Anionic metabolite changes in mouse 3T3-L1 cells at day 8 of MDI-induced adipogenesis

Mouse 3T3-L1 preadipocytes were induced with MDI (IBMX, dexamethasone and insulin) and sampled on day 8, when many cells have become lipid-laden adipocytes. They were compared with uninduced cells. The study proposes that α-ketoglutarate (2-oxoglutarate) links glucose metabolism to the histone demethylase JMJD1A during adipogenesis. Charged metabolites were measured by capillary electrophoresis–mass spectrometry in negative mode.

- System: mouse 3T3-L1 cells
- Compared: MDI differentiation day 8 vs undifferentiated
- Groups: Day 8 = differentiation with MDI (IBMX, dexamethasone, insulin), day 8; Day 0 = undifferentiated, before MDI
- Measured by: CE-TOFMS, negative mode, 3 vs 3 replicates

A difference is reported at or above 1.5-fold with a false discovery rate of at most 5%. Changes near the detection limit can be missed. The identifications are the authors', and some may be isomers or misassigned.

Of 52 compounds tested, 19 were higher and 24 lower in “Day 8” than in “Day 0”.

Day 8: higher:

| Molecule | Factor | Same direction in |
| --- | --- | --- |
| Pantothenic acid | 13× | 3/3 |
| 6-Phosphogluconic acid | 9.3× | 3/3 |
| Citric acid | 8.1× | 3/3 |
| cis-Aconitic acid | 6.5× | 3/3 |
| Lactic acid | 6× | 3/3 |
| 2-Hydroxyglutaric acid | 5.7× | 3/3 |
| Fumaric acid | 5.6× | 3/3 |
| Malic acid | 5× | 3/3 |
| Glycerol 3-phosphate | 4.3× | 3/3 |
| Gluconic acid | 4.1× | 3/3 |
| 2-Oxoisovaleric acid | 3.5× | 3/3 |
| Threonic acid | 3.3× | 3/3 |
| 2-Oxoglutaric acid | 2.5× | 3/3 |
| NAD+ | 2.5× | 3/3 |
| Glucose 6-phosphate | 2.3× | 3/3 |
| AMP | 2.1× | 3/3 |
| Pyruvic acid | 2× | 3/3 |
| 5-Oxoproline | 1.8× | 3/3 |
| 3-Phosphoglyceric acid | 1.6× | 3/3 |

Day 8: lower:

| Compound | Factor | Same direction in |
| --- | --- | --- |
| Azelaic acid | 9.3× | 2/2 |
| Fructose 1,6-bisphosphate | 5.2× | 3/3 |
| threo-3-Methylaspartic acid or Glutamic acid | 4.6× | 3/3 |
| Heptanoic acid | 4.4× | 2/2 |
| Nonanoic acid | 4.1× | 3/3 |
| Levulinic acid | 3.8× | 3/3 |
| Hexanoic acid | 3.7× | 3/3 |
| Glutaric acid | 3.6× | 3/3 |
| CTP | 3.4× | 3/3 |
| GDP | 3.4× | 3/3 |
| 3-Phenylpropionic acid | 3.1× | 2/2 |
| UTP | 3.1× | 3/3 |
| Phosphoethanolamine | 3× | 3/3 |
| CDP | 2.7× | 3/3 |
| GTP | 2.6× | 3/3 |
| Octanoic acid | 2.6× | 3/3 |
| UDP-glucose | 2.5× | 3/3 |
| 4-Acetylbutyric acid | 2.4× | 3/3 |
| ATP | 2.3× | 3/3 |
| UDP-glucuronic acid | 2.3× | 3/3 |
| CDP-choline | 2× | 3/3 |
| ADP | 2× | 3/3 |
| UDP | 1.8× | 3/3 |

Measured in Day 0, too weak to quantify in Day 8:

| Metabolite | Replicates detected |
| --- | --- |
| O-Phosphoserine | 3/3 |

Citrate, cis-aconitate, malate, fumarate and 2-oxoglutarate rise, and 2-hydroxyglutarate rises more than 5-fold. Nucleoside triphosphates and diphosphates (ATP, GTP, CTP, UTP, ADP, GDP, CDP) are lower. Fructose 1,6-bisphosphate and azelate are among the largest decreases.